**Protein arginine N-methyltransferase 7 (prmt-7), Caenorhabditis elegans**

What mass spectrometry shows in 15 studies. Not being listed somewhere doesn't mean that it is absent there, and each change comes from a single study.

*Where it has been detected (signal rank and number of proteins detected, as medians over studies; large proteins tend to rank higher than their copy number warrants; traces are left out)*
* whole animal; no. 1900 of 5000 (3 studies, 1400 to 2100)
* young adult; no. 2500 of 5200 (2 studies, 2100 to 2900)
* whole organism; no. 2600 of 4800 (4 studies, 2100 to 3400)
* whole body; no. 2700 of 5200 (5 studies, 1900 to 3500)
* L4 larva; no. 3000 of 6000 (1 study)

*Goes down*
* whole Caenorhabditis elegans worms; ufd-3 mutant vs wild type: 1.5× (n=3)

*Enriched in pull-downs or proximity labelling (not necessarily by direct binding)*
* antiserum co-immunoprecipitations from lysate of mixed-stage Caenorhabditis elegans worms; Sip1 pull-down vs pre-immune serum control, at 37 °C: 2.4× (n=3)
* antiserum co-immunoprecipitations from lysate of mixed-stage Caenorhabditis elegans worms; Hsp16.2 pull-down vs pre-immune serum control, at 37 °C: 3.4× (n=3)